## Tsp42Ek, IP01824p, Drosophila melanogaster [A1Z6U3]

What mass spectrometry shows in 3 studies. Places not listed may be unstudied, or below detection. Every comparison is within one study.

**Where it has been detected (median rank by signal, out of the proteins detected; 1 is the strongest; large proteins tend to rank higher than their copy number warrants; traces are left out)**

prepupa [no. 1700 of 6900 (1 study)]
flight muscle [no. 1100 of 2200 (1 study)]
larva [no. 2500 of 5100 (2 studies, 2000 to 3100)]

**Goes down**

POLγ exonuclease-deficient mtDNA mutator vs tamas wild-type control — fat body of third instar Drosophila melanogaster larvae — 6.6× (n=4)
POLγ exonuclease-deficient mtDNA mutator vs tamas wild-type control — whole third instar Drosophila melanogaster larvae — 2.9× (n=4)
Lsp2 knockdown vs control — Drosophila melanogaster prepupae — 1.5× (n=6)